EIF3I – Eukaryotic translation initiation factor 3 subunit I, Bos taurus

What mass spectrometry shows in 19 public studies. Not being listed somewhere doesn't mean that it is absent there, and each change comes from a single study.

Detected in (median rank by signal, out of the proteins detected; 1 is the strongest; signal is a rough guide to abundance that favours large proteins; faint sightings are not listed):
• soft palate epithelial cells (Bos taurus with Foot-and-mouth disease virus) — no. 280 of 2400 (1 study)
• MDBK cells — no. 570 of 3100 (1 study)
• MDBK cells (Bos taurus with Caprine alphaherpesvirus 1) — no. 610 of 3100 (1 study)
• myoblasts — no. 770 of 4800 (1 study)
• corpus luteum — no. 470 of 1700 (1 study)
• rumen epithelium — no. 640 of 3000 (1 study)
• granulosa cells — no. 760 of 4100 (1 study)
• blastocyst — no. 560 of 2200 (2 studies, 430 to 690)
• submandibular gland — no. 710 of 3100 (1 study)
• anterior pituitary — no. 1100 of 3800 (1 study)
• testis — no. 1300 of 4400 (1 study)
• cumulus cells — no. 960 of 2100 (1 study)
• 4-6 cell embryo — no. 850 of 1600 (1 study)
• 8-12 cell embryo — no. 890 of 1600 (1 study)
• peripheral blood lymphocytes — no. 1100 of 1900 (1 study)
• kidney — no. 1800 of 5200 (1 study)
• endometrial epithelial cells — no. 1100 of 1700 (1 study)
• arcuate nucleus — no. 1700 of 4300 (1 study)

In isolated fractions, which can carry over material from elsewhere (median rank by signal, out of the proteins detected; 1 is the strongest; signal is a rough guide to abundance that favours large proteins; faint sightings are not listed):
• endometrium, decellularized extracellular matrix — no. 230 of 1900 (1 study)
• oviduct, decellularized extracellular matrix — no. 310 of 2500 (1 study)
• ovarian medulla, decellularized extracellular matrix — no. 310 of 2200 (1 study)
• ovarian cortex, decellularized extracellular matrix — no. 400 of 1900 (1 study)

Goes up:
• blastocyst vs 8-12 cell stage [pools of 4 in vivo-developed embryos from Holstein donor cows]: 4.8x (n=4)
• heat inactivation after EV depletion vs heat inactivation before EV depletion [small extracellular vesicles isolated by ultracentrifugation from foetal bovine serum]: 2.4x (n=3)

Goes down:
• estrous cycle day 8-12 vs day 5-7 [corpus luteum of German Fleckvieh dairy cows]: 1.8x (n=8)
• conventional differentiation medium vs undifferentiated myoblasts in myoblast medium [primary bovine myoblast lines derived from skeletal muscle and expanded in culture]: 1.6x (n=2)